**Equus caballus Tyrosine 3-monooxygenase/tryptophan 5-monooxygenase activation protein beta (YWHAB) [A0A9L0RLM0]**

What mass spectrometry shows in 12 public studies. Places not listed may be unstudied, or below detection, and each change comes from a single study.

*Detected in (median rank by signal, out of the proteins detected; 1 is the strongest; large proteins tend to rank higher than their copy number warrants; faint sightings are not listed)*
- superficial digital flexor tendon | rank 78 of 4600 (1 study)
- common digital extensor tendon | rank 72 of 3800 (1 study)
- deep digital flexor tendon | rank 76 of 3900 (1 study)
- myofibroblasts | rank 220 of 3200 (1 study)
- uterine fluid | rank 73 of 360 (1 study)
- yolk sac fluid | rank 99 of 660 (1 study)
- articular cartilage | rank 230 of 3000 (1 study)
- synovial fluid | rank 130 of 670 (1 study)
- endometrium | rank 220 of 2000 (1 study)
- right ventricle | rank 440 of 4600 (1 study)
- dental pulp | rank 320 of 880 (1 study)
- right atrium | rank 830 of 3900 (2 studies, 350 to 1300)
- seminal plasma | rank 330 of 550 (1 study)
- left atrium | rank 910 of 3800 (2 studies, 390 to 1400)
- left ventricle | rank 980 of 3600 (2 studies, 460 to 1500)

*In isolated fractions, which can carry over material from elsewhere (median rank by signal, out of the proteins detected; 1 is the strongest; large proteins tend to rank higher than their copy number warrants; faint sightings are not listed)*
- superficial digital flexor tendon, interfascicular matrix | rank 75 of 370 (1 study)
- synovial fluid, depleted of abundant proteins | rank 80 of 280 (1 study)